## Effect of bupropion on metabolites of human stem cell-derived Schwann cells in high glucose

Human pluripotent stem cell-derived Schwann cells were cultured for 72 hours in 30 mM glucose, a model of diabetic hyperglycemia, with or without bupropion. Bupropion is an antidepressant that inhibits norepinephrine and dopamine reuptake and blocks some nicotinic receptors. In this study it was found in a screen to counteract glucose-induced Schwann cell death. Metabolites were measured by gas chromatography-mass spectrometry.

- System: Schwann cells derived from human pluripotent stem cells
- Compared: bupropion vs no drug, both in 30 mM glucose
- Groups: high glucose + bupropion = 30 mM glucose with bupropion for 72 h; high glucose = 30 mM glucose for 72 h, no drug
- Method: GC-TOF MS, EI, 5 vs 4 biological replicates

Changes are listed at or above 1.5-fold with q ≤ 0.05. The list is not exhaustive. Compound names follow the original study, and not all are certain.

Of 81 compounds compared, 5 were higher and 5 lower in “high glucose + bupropion” than in “high glucose”.

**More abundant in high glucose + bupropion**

| metabolite | fold change |
| --- | --- |
| Glycerol 3-phosphate | 5x |
| 3-Phosphoglyceric acid | 4.8x |
| Putrescine | 3.4x |
| Capric acid | 1.7x |
| Glucose 6-phosphate | 1.6x |

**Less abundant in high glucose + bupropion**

| name | fold change |
| --- | --- |
| 5-Aminovaleric acid | 6.6x |
| Hypoxanthine | 2.9x |
| Nicotinamide | 2.1x |
| Valine | 1.9x |
| Oxalic acid | 1.7x |

Bupropion raises glycerol 3-phosphate and 3-phosphoglyceric acid about fivefold; both are linked to glycolysis, the first branching off it and the second an intermediate within it. Putrescine also increases. Hypoxanthine, nicotinamide and 5-aminovaleric acid fall, the last most sharply.